# Gnb1, Guanine nucleotide-binding protein G(I)/G(S)/G(T) subunit beta-1 in Mus musculus (entries 1 to 267 of 535)

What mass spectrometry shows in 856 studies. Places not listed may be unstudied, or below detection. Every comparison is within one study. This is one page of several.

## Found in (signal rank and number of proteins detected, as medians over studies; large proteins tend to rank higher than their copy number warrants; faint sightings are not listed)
* rod photoreceptors [rank 4 of 1100 (1 study)]
* neural retina [rank 30 of 6200 (2 studies, 24 to 35)]
* retina [rank 26 of 3800 (14 studies, middle half 14 to 63)]
* kidney glomerulus [rank 60 of 8800 (1 study)]
* cortical neurons (Mus musculus with West Nile virus) [rank 53 of 4800 (1 study)]
* primary neurons [rank 56 of 5000 (2 studies, 46 to 65)]
* gonadal adipose tissue [rank 75 of 6400 (1 study)]
* dentate gyrus [rank 58 of 3800 (2 studies, 46 to 71)]
* cerebral cortex [rank 68 of 4400 (16 studies, middle half 46 to 280)]
* gonadal white adipocytes [rank 89 of 7600 (1 study)]
* cortical neurons [rank 73 of 4900 (9 studies, middle half 58 to 160)]
* hypothalamus [rank 68 of 3900 (7 studies, 32 to 4600)]
* striatum [rank 83 of 4700 (11 studies, middle half 46 to 130)]
* hippocampal graft (Homo sapiens with Mus musculus) [rank 110 of 7600 (1 study)]
* cerebral microvessels [rank 60 of 2300 (1 study)]
* hippocampus [rank 84 of 4000 (49 studies, middle half 53 to 150)]
* corpus callosum [rank 95 of 5100 (2 studies, 87 to 100)]
* mixed forebrain culture [rank 77 of 3300 (1 study)]
* spinal cord macrophages [rank 130 of 8400 (1 study)]
* cerebellum [rank 92 of 3500 (12 studies, middle half 76 to 140)]
* superior mesenteric artery [rank 77 of 2400 (1 study)]
* cultured hippocampal neurons [rank 100 of 4400 (1 study)]
* hippocampal CA pyramidal cell layer [rank 97 of 3800 (1 study)]
* Purkinje cells [rank 90 of 2600 (1 study)]
* suprachiasmatic nucleus [rank 68 of 1500 (1 study)]
* dentate gyrus granule cell layer [rank 110 of 3700 (1 study)]
* olfactory bulb [rank 110 of 3600 (3 studies, 29 to 160)]
* ventral tegmental area [rank 100 of 3200 (1 study)]
* cortex [rank 94 of 2500 (5 studies, 73 to 170)]
* nucleus accumbens [rank 78 of 1700 (4 studies, 62 to 93)]
* frontal cortex [rank 120 of 4200 (3 studies, 61 to 310)]
* cultured microglia [rank 160 of 7000 (1 study)]
* midbrain [rank 140 of 5100 (1 study)]
* motor cortex [rank 89 of 2100 (1 study)]
* medial prefrontal cortex [rank 96 of 2400 (1 study)]
* brain [rank 130 of 4400 (45 studies, middle half 57 to 260)]
* dorsal root ganglion [rank 170 of 6600 (2 studies, 71 to 270)]
* microglia [rank 160 of 5600 (10 studies, middle half 86 to 370)]
* caudate putamen [rank 83 of 1500 (1 study)]
* medial forebrain bundle [rank 89 of 1500 (1 study)]
* circle of Willis [rank 150 of 4000 (1 study)]
* brain endothelial cells [rank 150 of 3700 (6 studies, 26 to 660)]
* liver endothelial cells [rank 160 of 4100 (1 study)]
* splenic red pulp macrophages [rank 210 of 6400 (1 study)]
* cortical cultures (Mus musculus with Human alphaherpesvirus 1) [rank 170 of 4100 (1 study)]
* astrocytes [rank 220 of 6800 (2 studies, 130 to 310)]
* cortico-hippocampal neurons [rank 170 of 3800 (1 study)]
* preosteoclasts [rank 210 of 5600 (1 study)]
* ventral mesencephalon [rank 110 of 1500 (1 study)]
* peritoneal macrophages [rank 240 of 6800 (1 study)]
* hippocampal neurons [rank 260 of 8000 (1 study)]
* brainstem [rank 210 of 5000 (2 studies, 51 to 360)]
* spinal cord [rank 170 of 3300 (6 studies, 52 to 310)]
* cortical thymic epithelial cells [rank 160 of 2900 (1 study)]
* subcutaneous white adipose tissue [rank 240 of 5900 (2 studies, 93 to 380)]
* peritoneal mast cells [rank 220 of 4700 (1 study)]
* glomeruli [rank 310 of 9700 (1 study)]
* visceral adipose tissue [rank 260 of 6300 (2 studies, 99 to 420)]
* prefrontal cortex [rank 250 of 5600 (4 studies, 190 to 460)]
* IMG microglial cells [rank 290 of 7700 (2 studies, 180 to 410)]
* subcutaneous adipose tissue [rank 270 of 6200 (2 studies, 130 to 400)]
* pancreatic epithelial cells [rank 250 of 5400 (1 study)]
* thalamus [rank 250 of 5200 (2 studies, 84 to 410)]
* glomerulus [rank 230 of 4100 (4 studies, 69 to 860)]
* thoracic aorta [rank 320 of 7900 (1 study)]
* cornea [rank 130 of 1100 (1 study)]
* activated T cells [rank 180 of 2300 (1 study)]
* large intestine [rank 330 of 7300 (1 study)]
* lung [rank 280 of 5000 (21 studies, middle half 160 to 490)]
* GT1-7 cells [rank 240 of 3700 (1 study)]
* pancreatic cancer cells [rank 340 of 7100 (1 study)]
* embryonic cerebral cortex [rank 320 of 6200 (2 studies, 88 to 550)]
* sciatic nerve [rank 260 of 3900 (4 studies, 180 to 1000)]
* glomerular endothelial cells [rank 270 of 4000 (1 study)]
* retinal progenitor cells [rank 300 of 4700 (1 study)]
* mesangial cells [rank 250 of 3500 (1 study)]
* hippocampal slice culture [rank 180 of 1800 (1 study)]
* liver-recruited macrophages [rank 290 of 4600 (1 study)]
* MIN6 cells [rank 320 of 5600 (2 studies, 110 to 540)]
* pancreatic cancer organoids [rank 310 of 5100 (1 study)]
* stomach [rank 400 of 7700 (3 studies, 270 to 480)]
* pancreatic islets [rank 340 of 5500 (7 studies, 230 to 1700)]
* epididymal white adipose tissue [rank 320 of 4600 (4 studies, 140 to 400)]
* blood myeloid cells [rank 370 of 6000 (1 study)]
* cochlea [rank 170 of 1300 (1 study)]
* neocortex [rank 350 of 5100 (1 study)]
* pericytes [rank 360 of 5000 (1 study)]
* cortical cultures [rank 260 of 2700 (2 studies, 210 to 320)]
* prostate [rank 280 of 3100 (2 studies, 260 to 310)]
* pulmonary artery smooth muscle cells [rank 240 of 2200 (1 study)]
* tenocytes [rank 410 of 6200 (1 study)]
* hematopoietic progenitor cells [rank 420 of 6600 (1 study)]
* head [rank 410 of 5800 (1 study)]
* macrophages [rank 400 of 5500 (2 studies, 270 to 540)]
* podocytes [rank 410 of 5500 (2 studies, 300 to 520)]
* thymus [rank 520 of 7800 (3 studies, 370 to 3600)]
* ovary [rank 500 of 6900 (2 studies, 260 to 740)]
* small mesenteric artery [rank 200 of 1100 (1 study)]
* Hoxb8-derived macrophages [rank 440 of 5100 (2 studies, 160 to 720)]
* marginal zone B cells [rank 430 of 4900 (1 study)]
* aorta [rank 270 of 1900 (5 studies, 230 to 970)]
* middle cerebral artery [rank 200 of 1100 (1 study)]
* splenic marginal zone B cells [rank 430 of 4900 (1 study)]
* cytotoxic T cells [rank 500 of 6600 (5 studies, 340 to 1300)]
* sperm [rank 410 of 4200 (3 studies, 360 to 1500)]
* ileum [rank 410 of 3800 (2 studies, 370 to 440)]
* proximal colon [rank 510 of 5900 (1 study)]
* peritoneal exudate cells [rank 460 of 4700 (1 study)]
* gonadal white adipose tissue [rank 220 of 1000 (1 study)]
* 3T3-L1 adipocytes [rank 360 of 3000 (1 study)]
* γδT17 cells [rank 530 of 6100 (1 study)]
* cone photoreceptors [rank 230 of 1100 (1 study)]
* NCU10K cells [rank 420 of 3600 (1 study)]
* distal colon [rank 540 of 6000 (1 study)]
* TtT/GF cells [rank 310 of 2000 (1 study)]
* intestinal epithelial cells [rank 610 of 7300 (1 study)]
* cardiac outflow tract [rank 560 of 6200 (1 study)]
* germinal vesicle oocytes [rank 450 of 3800 (2 studies, 290 to 620)]
* lens fiber cells [rank 360 of 2300 (1 study)]
* right atrium [rank 570 of 5500 (2 studies, 420 to 710)]
* Hepa 1-6 cells [rank 600 of 6100 (2 studies, 340 to 860)]
* bone marrow pro/pre-B cells [rank 500 of 4200 (1 study)]
* BV-2 cells [rank 610 of 6000 (5 studies, 280 to 4300)]
* intestinal crypt (Paneth cell-enriched) [rank 250 of 1000 (1 study)]
* bone marrow-derived macrophages (Mus musculus with Mycobacterium avium) [rank 370 of 2100 (1 study)]
* colon [rank 470 of 3400 (11 studies, middle half 380 to 710)]
* neural stem cells [rank 480 of 3600 (4 studies, 130 to 1100)]
* natural killer cells [rank 550 of 4600 (2 studies, 420 to 680)]
* mIMCD-3 cells [rank 580 of 5100 (2 studies, 550 to 600)]
* cecum [rank 540 of 4200 (1 study)]
* Th2 cells [rank 700 of 7200 (2 studies, 650 to 760)]
* osteoclasts [rank 490 of 3400 (1 study)]
* iKras PDAC cells [rank 600 of 5100 (1 study)]
* liver sinusoidal endothelial cells [rank 680 of 6500 (1 study)]
* colon (Mus musculus with Citrobacter rodentium) [rank 580 of 4700 (1 study)]
* testis [rank 630 of 5500 (8 studies, middle half 570 to 940)]
* intestinal villus [rank 270 of 1000 (1 study)]
* left atrium [rank 630 of 5300 (2 studies, 480 to 770)]
* embryonic fibroblasts [rank 620 of 5100 (24 studies, middle half 350 to 980)]
* tendon [rank 310 of 1200 (2 studies, 68 to 550)]
* gastruloids [rank 640 of 5000 (1 study)]
* activated B cells [rank 810 of 7800 (2 studies, 490 to 1100)]
* Neuro-2a cells [rank 480 of 2700 (2 studies, 280 to 680)]
* LM3 cells [rank 700 of 5800 (1 study)]
* spleen [rank 740 of 6300 (12 studies, middle half 530 to 2200)]
* Hoxb8-derived neutrophils [rank 580 of 3900 (1 study)]
* E0771 cells [rank 730 of 6000 (1 study)]
* posterior presomitic mesoderm [rank 820 of 7400 (1 study)]
* cancer-associated fibroblasts [rank 720 of 5500 (1 study)]
* Hoxb8 progenitor cells [rank 670 of 4800 (1 study)]
* C2C12 cells [rank 750 of 6100 (2 studies, 690 to 820)]
* oocytes [rank 440 of 2000 (7 studies, 240 to 1600)]
* oocytes and preimplantation embryos [rank 510 of 2600 (1 study)]
* jejunum [rank 670 of 4500 (4 studies, 530 to 1200)]
* cortical GFP-negative cells [rank 630 of 3900 (2 studies, 540 to 710)]
* splenic CD4+ T cells [rank 420 of 1700 (1 study)]
* colon epithelial cells [rank 700 of 4700 (5 studies, 300 to 1900)]
* bone marrow [rank 680 of 4400 (4 studies, 170 to 1100)]
* embryonic stem cells [rank 730 of 5000 (25 studies, middle half 610 to 900)]
* aortic root [rank 520 of 2400 (1 study)]
* peripheral nerve [rank 570 of 2900 (1 study)]
* KP-1 cells [rank 640 of 3600 (1 study)]
* lymph node fibroblastic reticular cells [rank 560 of 2800 (1 study)]
* pluripotent stem cells [rank 890 of 7000 (1 study)]
* hematopoietic stem cells [rank 420 of 1500 (3 studies, 100 to 430)]
* NIH-3T3 cells [rank 780 of 5300 (6 studies, 320 to 1800)]
* cortical astrocytes [rank 680 of 3900 (2 studies, 410 to 940)]
* intestine [rank 860 of 6000 (4 studies, 110 to 1900)]
* hepatoma cells [rank 1000 of 8600 (1 study)]
* back skin dermis [rank 480 of 1900 (1 study)]
* gastrocnemius muscle [rank 690 of 3800 (4 studies, 530 to 2100)]
* kidney abscess (Mus musculus with Staphylococcus aureus) [rank 520 of 2100 (1 study)]
* full-grown oocytes [rank 530 of 2200 (1 study)]
* CD8+ T cells [rank 930 of 6700 (13 studies, middle half 620 to 1400)]
* anterior presomitic mesoderm [rank 990 of 7500 (1 study)]
* mast cells [rank 930 of 6600 (1 study)]
* kidney [rank 820 of 5100 (26 studies, middle half 450 to 1500)]
* lung adenocarcinoma cells [rank 870 of 5500 (1 study)]
* CD4+ T cells [rank 950 of 6600 (8 studies, middle half 320 to 1400)]
* brown adipose tissue [rank 650 of 3000 (10 studies, middle half 540 to 950)]
* RAW264.7 cells [rank 860 of 5100 (4 studies, 460 to 1700)]
* neural progenitor cells [rank 580 of 2400 (3 studies, 430 to 720)]
* lung tumor [rank 860 of 5000 (2 studies, 560 to 1200)]
* back skin [rank 740 of 3600 (1 study)]
* abscess interface (Mus musculus with Staphylococcus aureus) [rank 580 of 2200 (1 study)]
* lung neutrophils [rank 780 of 4000 (2 studies, 520 to 1000)]
* tear fluid [rank 450 of 1300 (2 studies, 360 to 540)]
* aortic arch [rank 520 of 1700 (1 study)]
* forepaw [rank 740 of 3500 (1 study)]
* Ba/F3 cells [rank 890 of 4900 (3 studies, 670 to 1500)]
* embryo [rank 940 of 5400 (2 studies, 420 to 1500)]
* AML12 cells [rank 800 of 3900 (2 studies, 610 to 990)]
* small intestine [rank 1100 of 6900 (1 study)]
* C2C12 myotubes [rank 800 of 3800 (3 studies, 460 to 1300)]
* primary myoblasts [rank 920 of 5000 (2 studies, 660 to 1200)]
* seminal vesicle [rank 310 of 560 (1 study)]
* bone marrow-derived macrophages [rank 780 of 3600 (13 studies, middle half 360 to 1200)]
* muscle satellite cells [rank 680 of 2700 (1 study)]
* bEnd.3 cells [rank 970 of 5300 (2 studies, 720 to 1200)]
* somites [rank 1200 of 7500 (1 study)]
* kidney medullary cells [rank 880 of 4200 (1 study)]
* MC3T3 cells [rank 300 of 480 (1 study)]
* J774A.1 cells [rank 1100 of 5900 (1 study)]
* leukemia stem cells [rank 1100 of 6100 (2 studies, 330 to 1800)]
* RIL-175 cells [rank 610 of 1900 (1 study)]
* preMegE bone marrow progenitors [rank 910 of 4200 (1 study)]
* fibroblasts [rank 1100 of 6400 (2 studies, 790 to 1400)]
* CLU177 cells [rank 900 of 4100 (1 study)]
* calvarial osteoblasts [rank 980 of 4800 (1 study)]
* reprogrammed hepatocytes [rank 880 of 3800 (1 study)]
* dorsal root ganglion macrophages [rank 620 of 1900 (1 study)]
* intestinal organoids [rank 980 of 4600 (3 studies, 610 to 1500)]
* bone marrow-derived dendritic cells [rank 790 of 2900 (2 studies, 440 to 1100)]
* muscle stem cells [rank 1100 of 5900 (2 studies, 800 to 1500)]
* skin [rank 1100 of 5400 (2 studies, 720 to 1500)]
* pancreas [rank 1300 of 7000 (3 studies, 590 to 3700)]
* blood progenitor cells [rank 1400 of 8300 (1 study)]
* heart [rank 910 of 3500 (30 studies, middle half 710 to 1400)]
* bone marrow inflammatory monocytes [rank 1300 of 6700 (1 study)]
* kidney cortex [rank 650 of 1800 (1 study)]
* B cells [rank 1200 of 6000 (3 studies, 390 to 2700)]
* MutuDC cells [rank 1200 of 6400 (1 study)]
* 1-cell embryo [rank 700 of 2000 (2 studies, 610 to 800)]
* ear dermis [rank 700 of 2000 (1 study)]
* CT26 cells [rank 730 of 2100 (1 study)]
* blastocyst [rank 880 of 3100 (4 studies, 630 to 3700)]
* CGR8 cells [rank 1200 of 6000 (1 study)]
* spinal cord neural stem cells [rank 1200 of 5400 (1 study)]
* diaphragm [rank 1300 of 6100 (1 study)]
* preCFU-E bone marrow progenitors [rank 1100 of 4400 (1 study)]
* lineage-negative bone marrow cells [rank 1000 of 4000 (1 study)]
* left ventricle [rank 1100 of 4700 (6 studies, 680 to 1500)]
* right ventricle [rank 1100 of 4800 (4 studies, 580 to 1400)]
* MPC3 cells [rank 830 of 2500 (1 study)]
* Pfa1 cells [rank 1000 of 4100 (1 study)]
* spleen T cells [rank 950 of 3300 (1 study)]
* small cell lung cancer cells [rank 1200 of 5700 (1 study)]
* KPK cells [rank 1000 of 3700 (1 study)]
* 2-cell embryo [rank 730 of 1800 (2 studies, 580 to 880)]
* intestinal smooth muscle [rank 530 of 960 (1 study)]
* mammary tumor cells [rank 900 of 2700 (1 study)]
* Pfa1 embryonic fibroblasts [rank 760 of 1900 (1 study)]
* spermatogonia [rank 1400 of 5900 (2 studies, 1100 to 1600)]
* colonic mucus [rank 700 of 1500 (1 study)]
* bone marrow neutrophils [rank 1100 of 4000 (3 studies, 540 to 1200)]
* pre-B cells [rank 990 of 3000 (2 studies, 870 to 1100)]
* LSK hematopoietic stem and progenitor cells [rank 710 of 1500 (1 study)]
* tail tendon [rank 880 of 2300 (1 study)]
* morula [rank 900 of 2400 (2 studies, 870 to 930)]
* naive CD8+ T cells [rank 1300 of 4700 (2 studies, 1100 to 1400)]
* kidney tubules [rank 1400 of 6100 (2 studies, 1300 to 1600)]
* calvaria [rank 1200 of 4600 (1 study)]
* heart infarct border zone [rank 1000 of 2900 (1 study)]
* skin fibroblasts [rank 1400 of 5400 (1 study)]
* blood basophils [rank 1100 of 3700 (1 study)]
* RAW264.7 cells (Mus musculus with Streptococcus suis) [rank 1000 of 2800 (1 study)]
* lung fibroblasts [rank 1600 of 7100 (1 study)]
* 4-cell embryo [rank 870 of 2000 (3 studies, 650 to 3600)]
* skeletal muscle [rank 1200 of 3700 (10 studies, middle half 560 to 1300)]
* forebrain [rank 1400 of 4700 (2 studies, 67 to 2600)]
* Y1 cells [rank 1200 of 3400 (1 study)]
* soleus muscle [rank 1200 of 3500 (4 studies, 740 to 1500)]
* T cells [rank 1600 of 6100 (3 studies, 510 to 2400)]
* AML cells [rank 1500 of 5600 (1 study)]
* B16-F10 cells [rank 1700 of 7400 (1 study)]
* quadriceps muscle [rank 1300 of 4200 (2 studies, 560 to 2100)]
* immortalized bone marrow-derived macrophages [rank 1400 of 4400 (5 studies, 510 to 1800)]